**USP48 (Ubiquitin carboxyl-terminal hydrolase 48), Sus scrofa**

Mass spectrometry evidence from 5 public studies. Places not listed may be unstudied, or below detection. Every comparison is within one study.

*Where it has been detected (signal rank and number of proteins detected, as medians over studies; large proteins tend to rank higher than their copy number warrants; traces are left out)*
granulosa cells [no. 640 of 3700 (2 studies, 340 to 930)]
pancreas [no. 3100 of 6000 (1 study)]
pancreatic ductal organoids [no. 5500 of 8300 (1 study)]

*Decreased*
240 days vs 60 days of age [backfat of Ningxiang barrow pigs]: 1.5× (n=3)